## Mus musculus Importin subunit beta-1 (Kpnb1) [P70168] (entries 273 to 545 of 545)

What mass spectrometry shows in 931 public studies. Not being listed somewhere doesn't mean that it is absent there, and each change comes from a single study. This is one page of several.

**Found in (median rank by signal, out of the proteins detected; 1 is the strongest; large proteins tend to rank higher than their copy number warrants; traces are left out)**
- cancer-associated fibroblasts	no. 650 of 5500 (1 study)
- heart infarct border zone	no. 470 of 2900 (1 study)
- left atrium	no. 640 of 5300 (2 studies, 510 to 780)
- kidney glomerulus	no. 840 of 8800 (1 study)
- heart left ventricle	no. 490 of 2900 (7 studies, 300 to 750)
- muscle-tendon junction	no. 540 of 3400 (1 study)
- dorsal root ganglion macrophages	no. 400 of 1900 (1 study)
- epididymal white adipose tissue	no. 650 of 4800 (5 studies, 340 to 1000)
- dentate gyrus granule cell layer	no. 580 of 3700 (1 study)
- small intestine	no. 680 of 5200 (3 studies, 220 to 790)
- triceps brachii muscle	no. 430 of 2000 (1 study)
- nucleus accumbens	no. 390 of 1700 (4 studies, 310 to 460)
- hippocampal CA pyramidal cell layer	no. 590 of 3800 (1 study)
- synovial fluid	no. 430 of 2000 (1 study)
- heart	no. 600 of 3600 (35 studies, middle half 460 to 890)
- retina	no. 550 of 3000 (16 studies, middle half 380 to 580)
- soleus muscle	no. 650 of 4200 (7 studies, 410 to 1300)
- ventral mesencephalon	no. 380 of 1500 (1 study)
- small intestine epithelium	no. 660 of 4200 (2 studies, 540 to 780)
- colon secretory progenitor cells	no. 340 of 1100 (1 study)
- adipose tissue	no. 830 of 6500 (1 study)
- cerebellum	no. 700 of 4500 (10 studies, middle half 500 to 720)
- mammary tumor cells	no. 550 of 2800 (2 studies, 130 to 960)
- subcutaneous white adipose tissue	no. 820 of 6100 (3 studies, 780 to 1000)
- gonadal white adipocytes	no. 920 of 7600 (1 study)
- caudate putamen	no. 410 of 1500 (1 study)
- aortic root	no. 540 of 2400 (1 study)
- left ventricle	no. 760 of 4700 (6 studies, 390 to 900)
- medial forebrain bundle	no. 420 of 1500 (1 study)
- right ventricle	no. 770 of 4800 (4 studies, 360 to 860)
- cornea	no. 350 of 1000 (2 studies, 240 to 460)
- abscess interface (Mus musculus with Staphylococcus aureus)	no. 530 of 2200 (1 study)
- lineage-negative bone marrow cells	no. 720 of 4000 (1 study)
- mini-oocytes	no. 890 of 6000 (1 study)
- kidney	no. 800 of 4800 (28 studies, middle half 660 to 970)
- colon tuft cells	no. 330 of 830 (1 study)
- brain endothelial cells	no. 710 of 3700 (6 studies, 200 to 830)
- sublingual gland	no. 750 of 3900 (1 study)
- pancreas	no. 850 of 4800 (4 studies, 440 to 1200)
- flexor digitorum brevis muscle	no. 500 of 1700 (1 study)
- Paneth cells	no. 830 of 4600 (1 study)
- hepatocytes	no. 910 of 5300 (4 studies, 600 to 1400)
- bone marrow-derived macrophages (Mus musculus with Mycobacterium avium)	no. 580 of 2100 (1 study)
- kidney abscess (Mus musculus with Staphylococcus aureus)	no. 570 of 2100 (1 study)
- kidney tubules	no. 980 of 6100 (2 studies, 810 to 1100)
- liver	no. 880 of 4800 (89 studies, middle half 670 to 1000)
- myeloid-derived suppressor cells	no. 240 of 340 (1 study)
- submandibular gland	no. 800 of 3900 (1 study)
- motor cortex	no. 580 of 2100 (1 study)
- skin	no. 670 of 2600 (4 studies, 520 to 1100)
- ileum (Mus musculus with Schistosoma mansoni)	no. 430 of 1100 (1 study)
- Paneth cells (Mus musculus with Salmonella enterica)	no. 880 of 4600 (1 study)
- intestinal dendritic cells	no. 310 of 580 (1 study)
- trachea	no. 470 of 1300 (1 study)
- colonic mucus	no. 510 of 1500 (1 study)
- kidney (Mus musculus with Mouse kidney parvovirus)	no. 600 of 2100 (1 study)
- tendon	no. 720 of 3000 (2 studies, 540 to 900)
- skeletal muscle	no. 770 of 3300 (15 studies, middle half 670 to 1000)
- aorta	no. 710 of 2800 (6 studies, 290 to 880)
- cochlea	no. 500 of 1300 (1 study)
- primary hepatocytes	no. 990 of 4900 (2 studies, 960 to 1000)
- MC3T3 cells	no. 310 of 480 (1 study)
- extensor digitorum longus muscle	no. 830 of 3400 (2 studies, 540 to 1100)
- brown adipose tissue	no. 900 of 3800 (12 studies, middle half 700 to 1000)
- blood plasma	no. 660 of 1900 (2 studies, 330 to 990)
- brain interstitial fluid	no. 350 of 510 (1 study)
- saliva	no. 810 of 2700 (1 study)
- renal proximal tubule cells	no. 700 of 2000 (1 study)
- sperm	no. 1000 of 4200 (3 studies, 860 to 1500)
- Purkinje cells	no. 830 of 2600 (1 study)
- gastrocnemius muscle	no. 970 of 3100 (6 studies, 750 to 1200)
- cerebrospinal fluid	no. 940 of 2800 (1 study)
- quadriceps muscle	no. 1000 of 3100 (3 studies, 700 to 1100)
- prostate	no. 1000 of 3100 (2 studies, 950 to 1100)
- superior mesenteric artery	no. 910 of 2400 (1 study)
- cardiomyocytes	no. 800 of 1800 (3 studies, 480 to 1000)
- rod photoreceptors	no. 620 of 1100 (1 study)
- skeletal muscle fibers	no. 780 of 1700 (2 studies, 490 to 1100)
- lung endothelial cells	no. 590 of 900 (1 study)
- tibialis anterior muscle	no. 900 of 2000 (3 studies, 720 to 1200)
- cone photoreceptors	no. 690 of 1100 (1 study)
- liver-recruited macrophages	no. 1500 of 4600 (1 study)
- aortic arch	no. 1000 of 1900 (2 studies, 730 to 1300)
- ear dermis	no. 1000 of 2000 (1 study)
- kidney cortex	no. 1000 of 1700 (2 studies, 990 to 1000)
- lacrimal gland	no. 940 of 1500 (1 study)
- back skin dermis	no. 1100 of 1900 (1 study)
- hippocampal graft (Homo sapiens with Mus musculus)	no. 4100 of 7600 (1 study)

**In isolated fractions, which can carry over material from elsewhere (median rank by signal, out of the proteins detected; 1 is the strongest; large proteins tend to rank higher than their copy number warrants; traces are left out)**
- embryonic stem cells, cytosol	no. 40 of 3300 (1 study)
- embryonic stem cells, acid-extracted histones	no. 34 of 720 (2 studies, 21 to 46)
- embryonic stem cells, nuclear extract	no. 74 of 3200 (2 studies, 70 to 79)
- hepatic stellate cells, membranes	no. 87 of 3900 (1 study)
- primary myoblasts, cytoplasm	no. 88 of 3800 (1 study)
- brain, nucleus	no. 80 of 3100 (1 study)
- embryonic fibroblasts, cytoplasm	no. 73 of 2000 (1 study)
- embryonic stem cells, nucleus	no. 120 of 4200 (3 studies, 48 to 220)
- 9091 pancreatic cancer cells, culture medium	no. 97 of 2700 (1 study)
- C2C12 cells, nucleus	no. 140 of 5800 (1 study)
- hepatic stellate cells, cytosol	no. 110 of 3100 (1 study)
- pancreatic cancer cells, culture medium	no. 110 of 2800 (1 study)
- fibroblasts, culture medium	no. 91 of 1900 (2 studies, 62 to 120)
- epiblast stem cells, chromatin	no. 140 of 4000 (1 study)
- small intestinal epithelial cells, membranes	no. 170 of 6400 (1 study)
- embryonic fibroblasts, chromatin gradient fraction 4	no. 98 of 1900 (1 study)
- SCLC cells, extracellular vesicles	no. 110 of 2300 (1 study)
- embryonic fibroblasts, membranes	no. 140 of 3700 (1 study)
- liver, nucleus	no. 120 of 2800 (1 study)
- pancreas, soluble fraction	no. 150 of 4000 (1 study)
- small intestinal epithelial cells, cytosol	no. 180 of 4900 (1 study)
- embryonic stem cells, chromatin	no. 150 of 3500 (5 studies, 56 to 680)
- brain, pericentric heterochromatin	no. 140 of 2800 (1 study)
- stem cells, chromatin	no. 170 of 4300 (1 study)
- cortical neuron neurites, neurites	no. 180 of 4500 (1 study)
- cortical cultures, culture medium (Mus musculus with Human alphaherpesvirus 1)	no. 140 of 2600 (1 study)
- bone marrow c-Kit+ cells, culture medium	no. 90 of 1000 (1 study)
- TKE2 cells, extracellular vesicles	no. 96 of 1200 (1 study)
- early differentiated embryonic stem cells, chromatin	no. 180 of 4200 (1 study)
- cortical cultures, culture medium	no. 140 of 2500 (1 study)
- mesothelial cells, cytosol	no. 200 of 4200 (1 study)
- astrocytes, culture medium	no. 180 of 3400 (1 study)
- mesothelial cells, membranes	no. 250 of 6000 (1 study)
- dermal microvascular endothelial cells, extracellular vesicles	no. 190 of 3300 (1 study)
- MC38 cells, culture medium	no. 150 of 1800 (1 study)
- Renca cells, extracellular vesicles	no. 100 of 840 (1 study)
- Tm1 cells, culture medium	no. 110 of 940 (1 study)
- MH-S cells, extracellular vesicles	no. 240 of 4300 (1 study)
- bone marrow, cytoplasm	no. 320 of 7300 (1 study)
- cytotoxic T cells, culture medium	no. 130 of 1000 (1 study)
- tail tendon, soluble fraction	no. 200 of 2600 (1 study)
- C2C12 cells, cytoplasm	no. 330 of 6900 (1 study)
- hippocampus, cytosol	no. 360 of 7800 (1 study)
- M1 myeloid leukemia cells, cell surface	no. 130 of 990 (1 study)
- 4T1 cells, big extracellular vesicles	no. 100 of 620 (1 study)
- cortical neuron soma, soma	no. 330 of 5800 (1 study)
- E0771 LM2 cells, plasma membrane	no. 260 of 3300 (1 study)
- 8661 pancreatic cancer cells, culture medium	no. 230 of 2600 (1 study)
- pachytene/diplotene/diakinesis spermatocytes, chromatin	no. 210 of 2000 (1 study)
- cancer-associated fibroblasts, culture medium	no. 270 of 3400 (1 study)
- iKras PDAC cells, OOPS organic phase	no. 240 of 2600 (1 study)
- embryonic fibroblasts, culture medium	no. 220 of 2300 (2 studies, 96 to 340)
- pluripotent stem cells, chromatin	no. 350 of 5600 (1 study)
- embryonic fibroblasts, chromatin gradient fraction 3	no. 150 of 990 (1 study)
- embryonic stem cells, cell surface	no. 150 of 1000 (1 study)
- embryonic fibroblasts, chromatin gradient fraction 5	no. 110 of 570 (1 study)
- lens, membranes	no. 90 of 330 (1 study)
- cerebral cortex, cytosol	no. 450 of 8200 (1 study)
- 4T1 cells, microvesicles	no. 110 of 460 (1 study)
- cerebral cortex, synaptoneurosomes	no. 470 of 8600 (1 study)
- brain, synaptic vesicles	no. 280 of 3100 (1 study)
- iKras PDAC cells, RNA-bound proteins (OOPS interface)	no. 240 of 2200 (1 study)
- bone marrow neutrophils, neutrophil extracellular traps (Mus musculus with SFTS virus)	no. 340 of 4200 (1 study)
- brain endothelial cells, extracellular vesicles	no. 370 of 4900 (1 study)
- neocortex, 80S ribosomes	no. 250 of 2200 (1 study)
- Neuro-2a cells, soluble fraction	no. 190 of 1300 (1 study)
- bone marrow, membranes	no. 510 of 8500 (1 study)
- liver, pericentric heterochromatin	no. 260 of 2100 (1 study)
- Melan-a cells, culture medium	no. 170 of 850 (1 study)
- hippocampus, FACS-sorted mossy fiber synaptosomes	no. 280 of 2400 (1 study)
- tail tendon, high salt/SDS extract	no. 200 of 1100 (1 study)
- brain endothelial cells, culture medium	no. 260 of 2000 (1 study)
- bone marrow neutrophils, neutrophil extracellular traps	no. 400 of 4600 (1 study)
- frontal cortex, synaptosomes	no. 320 of 3000 (1 study)
- gastrocnemius muscle, soluble fraction	no. 400 of 4300 (1 study)
- forebrain excitatory neurons, nucleus	no. 280 of 2100 (1 study)
- intestinal organoids, mitochondria	no. 320 of 2700 (1 study)
- hepatocytes, culture medium	no. 230 of 1400 (1 study)
- gonadal white adipocytes, culture medium	no. 510 of 6900 (1 study)
- lung, soluble fraction	no. 270 of 1900 (1 study)
- J774 macrophages, light membranes	no. 350 of 3100 (1 study)
- embryonic stem cells, mitotic chromosomes	no. 350 of 3100 (1 study)
- leptotene/zygotene spermatocytes, chromatin	no. 260 of 1700 (1 study)
- liver, extracellular vesicles	no. 240 of 1400 (1 study)
- cytotoxic T cells, extracellular vesicles	no. 220 of 1100 (2 studies, 92 to 340)
- T-cell blasts, T-cell immunological synaptosomes	no. 380 of 3300 (1 study)
- brain, amyloid plaques	no. 170 of 610 (1 study)
- bone marrow-derived macrophages, culture medium	no. 240 of 1200 (1 study)
- 4T1 cells, extracellular vesicles	no. 230 of 1100 (1 study)
- small intestine, extracellular vesicles	no. 210 of 900 (1 study)
- reprogrammed hepatocytes, culture medium	no. 290 of 1700 (1 study)
- retina photoreceptor segments, photoreceptor segments	no. 400 of 3000 (1 study)
- dermal fibroblasts, culture medium	no. 250 of 1200 (2 studies, 120 to 380)
- cerebral cortex, synaptic fraction	no. 300 of 1700 (1 study)
- embryonic stem cells, ribosome pellet	no. 200 of 730 (1 study)
- spinal cord, insoluble fraction	no. 470 of 3800 (1 study)
- skeletal muscle, cytosol	no. 300 of 1500 (1 study)
- cerebral cortex, synaptosomes	no. 620 of 6400 (2 studies, 550 to 680)
- induced regulatory T cells, cell surface	no. 380 of 2400 (1 study)
- embryonic stem cells, ribosome-associated proteins	no. 220 of 730 (1 study)
- lung, insoluble fraction	no. 360 of 2000 (1 study)
- T-cell blasts, exosomes	no. 460 of 3100 (1 study)
- heart, membranes	no. 590 of 4900 (1 study)
- GT1-7 cells, mitochondria	no. 500 of 3400 (1 study)
- hippocampus, synaptosomes	no. 610 of 4900 (4 studies, 180 to 810)
- retina outer nuclear layer, outer nuclear layer	no. 490 of 3200 (1 study)
- lung, nuclear extract	no. 760 of 7400 (1 study)
- brain, synaptoneurosomes	no. 580 of 4300 (1 study)
- brain microvessels, microvascular fragments	no. 870 of 9100 (1 study)
- cultured cancer cell lines, extracellular vesicles	no. 340 of 1400 (1 study)
- GT1-7 cells, light organelle pellet	no. 550 of 3500 (1 study)
- 3T3-J2 fibroblasts, culture medium	no. 310 of 1100 (1 study)
- cortical neurons, axons	no. 320 of 1100 (1 study)
- heart left ventricle, soluble fraction	no. 590 of 3800 (1 study)
- neocortex, polysomes	no. 430 of 2000 (1 study)
- liver, cytoplasm	no. 790 of 6600 (1 study)
- B16-F10 cells, extracellular vesicles	no. 380 of 1400 (2 studies, 360 to 400)
- testis, 80S ribosomes	no. 380 of 1400 (1 study)
- B16-F1R2 cells, extracellular vesicles	no. 420 of 1500 (1 study)
- striatum synaptosomes, synaptosomes	no. 540 of 2500 (1 study)
- cortical neurons, membranes	no. 480 of 1900 (1 study)
- brown adipose tissue, mitochondria	no. 730 of 4300 (1 study)
- lung, extracellular vesicles	no. 680 of 3600 (1 study)
- liver, nuclear extract	no. 930 of 6500 (1 study)
- synaptosomes	no. 640 of 3000 (1 study)
- brain and spinal cord, myelin	no. 780 of 4400 (1 study)
- skeletal muscle, soluble fraction	no. 660 of 3100 (1 study)
- striatum, synaptosomes	no. 1100 of 7800 (1 study)
- dental epithelium, nucleus	no. 570 of 2000 (1 study)
- liver, post-nuclear supernatant	no. 790 of 3800 (1 study)
- retina, membranes	no. 830 of 4200 (1 study)
- brain, mitochondria	no. 690 of 2700 (2 studies, 660 to 720)
- kidney, extracted fraction	no. 650 of 2300 (1 study)
- RAW264.7 cells, phagosomes	no. 720 of 2800 (1 study)
- inferior colliculus, synaptosome-enriched P2 fraction	no. 950 of 4700 (1 study)
- kidney, nuclear extract	no. 1200 of 7200 (1 study)
- brain, membranes	no. 920 of 4000 (2 studies, 860 to 980)

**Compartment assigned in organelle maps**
- cytosol	RAW264.7 cells
- nucleus	liver

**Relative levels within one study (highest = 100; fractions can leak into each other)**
- brain 100, liver 73, kidney 55
- thymus 100, spleen 77, lung 36, kidney 15
- microglia 100, BV-2 cells 47, cultured microglia 39
- brain 100, liver 71, kidney 56
- lung 100, spleen 93, bone marrow 87, brain 82, down to skeletal muscle 17
- sciatic nerve 100, paw skin 59, dorsal spinal cord 50, dorsal root ganglion 48
- fractions of 4T1 cells: blebbisomes 100, 2800 g pellet 93, large extracellular vesicles 71, motile vesicles 44, down to small extracellular vesicles 33

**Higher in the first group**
- high-fat diet vs regular chow diet, 6 months — aorta of Ldlr-deficient mice — 1.7× (n=4)
- LPS + IL-4 stimulation vs naive — primary B cells from mouse lymph nodes, activated in culture — 1.8× (n=3)
- anti-IgM + anti-CD40 (40 h) vs naive — B cells purified from lymph nodes of adult C57BL/6 mice — 1.6× (n=3)
- anti-IgM + anti-CD40 + IL-4 (40 h) vs naive — B cells purified from lymph nodes of adult C57BL/6 mice — 1.7× (n=3)
- LPS (48 h) vs unchallenged, mannose receptor knockout mice — bronchoalveolar lavage fluid of mice — 2.2×
- sorafenib vs DMSO — C2C12 mouse myotubes — 1.5× (n=3)
- Bud23 knockout (Mck-Cre) vs Cre-negative littermate control — hearts of 26-day-old Bud23 fl/fl mice — 1.5× (n=3)
- heterozygous Chchd10 mutant knock-in vs wild type — heart tissue of mice — 1.4× (n=4)
- Alpk3 W1538X mutant (control AAV9) vs wild type — hearts of adult C57BL/6J mice — 1.8× (n=5)
- unilateral ureteral obstruction vs sham operation — kidney of adult mice — 2.7× (n=5)
- MYC-driven hepatocellular carcinoma (MYC on) vs normal liver (MYC off) — liver of LAP-tTA/tetO-MYC mice — 3.7× (n=9)
- hepatocyte-specific Atg7 knockout vs control — cytoplasmic fraction of livers from 3-month-old C57BL/6 mice — 1.7×
- hepatocyte Atg7 knockout with p62 S351A vs control — cytoplasmic fraction of livers from 3-month-old C57BL/6 mice — 1.5×
- partial hepatectomy vs control — liver of mice — 1.5× (n=7)
- postnatal day 5 vs day 2 — oocytes isolated from mouse ovaries — 2× (n=6)
- DMXAA (4 h) vs DMSO — serum-free conditioned medium of mouse RAW264.7 macrophage cells — 1.7× (n=3)

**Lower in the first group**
- trametinib plus nintedanib (3 days) vs untreated — secreted proteins in concentrated culture supernatant of mouse 9091 pancreatic cancer cells — 1.7× (n=3)
- trametinib plus nintedanib (7 days) vs untreated — secreted proteins in concentrated culture supernatant of mouse 9091 pancreatic cancer cells — 2.9× (n=3)
- midostaurin (100 nM, 24 h) vs untreated — subcellular fractions of mouse Ba/F3 cells expressing FLT3-ITD in the juxtamembrane domain — 1.8× (n=3)
- blastocyst vs full-grown oocyte — blastocysts from C57BL/6J female x PWK/PhJ male mice, cultured in vitro from 8-cell embryos vs full-grown oocytes of C57BL/6J female mice — 1.8× (n=2)
- Compound 27 Elovl1 inhibitor (7 days) vs vehicle — membrane fraction of bone marrow cells from INR leukemic mice co-cultured with bone marrow endothelial cells — 1.5× (n=3)
- 2i + LIF medium vs serum + LIF medium — chromatin purified by SPACE from 46C mouse embryonic stem cells — 1.8× (n=2)
- 4 weeks vs 1 week of age — kidney of C57BL/6J mice — 1.6× (n=10)
- IgE and IL-4 vs untreated — cultured primary mouse mast cells — 1.6× (n=4)
- 4F mini-oocytes (day 21) vs in vivo fully grown oocytes — oocyte-like cells (mini-oocytes) induced in culture from mouse embryonic stem cells vs fully grown oocytes collected from ovaries of mice — 3.2× (n=3)
- 8F mini-oocytes (day 21) vs in vivo fully grown oocytes — oocyte-like cells (mini-oocytes) induced in culture from mouse embryonic stem cells vs fully grown oocytes collected from ovaries of mice — 1.7× (n=3)
- repeated LPS stimulation (LPS-tolerant) vs single LPS stimulation — serum-free culture medium (secretome) of mouse RAW264.7 macrophages — 1.6× (n=4)

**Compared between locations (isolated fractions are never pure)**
- big EVs vs small EVs — Mus musculus 4T1 cells — 3.8× higher (n=3)
- MoVes vs large EVs — extracellular vesicles from mouse 4T1 breast cancer cells — 1.8× lower (n=3)
- brain capillary fraction vs whole brain lysate — Mus musculus — 2.2× lower (n=4)
- GFP-positive interneurons vs GFP-negative cells, both from sham mice — Mus musculus — 1.6× lower (n=6)
- GFP-positive interneurons vs GFP-negative cells, both sham — Mus musculus — 2.4× lower (n=6)
- kidney vs brain — Mus musculus — 1.8× lower (n=2)
- liver vs brain — Mus musculus — 1.4× lower (n=2)
- lung vs kidney — Mus musculus — 2.2× higher (n=3)
- lung vs liver — Mus musculus membranes — 2× higher (n=3)
- right atrium vs right ventricle — heart tissue of mice — 1.9× higher (n=3)